UFC1, Ubiquitin-fold modifier-conjugating enzyme 1, Bos taurus

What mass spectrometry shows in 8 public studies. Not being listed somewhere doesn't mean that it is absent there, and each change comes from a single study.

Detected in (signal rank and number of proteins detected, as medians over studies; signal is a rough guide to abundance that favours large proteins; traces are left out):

submandibular gland [no. 520 of 3100 (1 study)]
MDBK cells (Bos taurus with Caprine alphaherpesvirus 1) [no. 1600 of 3100 (1 study)]
MDBK cells [no. 1600 of 3100 (1 study)]
granulosa cells [no. 1800 of 4100 (1 study)]
testis [no. 2100 of 4400 (1 study)]
rumen epithelium [no. 1800 of 3000 (1 study)]
anterior pituitary [no. 2200 of 3800 (1 study)]
arcuate nucleus [no. 2400 of 4300 (1 study)]
kidney [no. 3000 of 5200 (1 study)]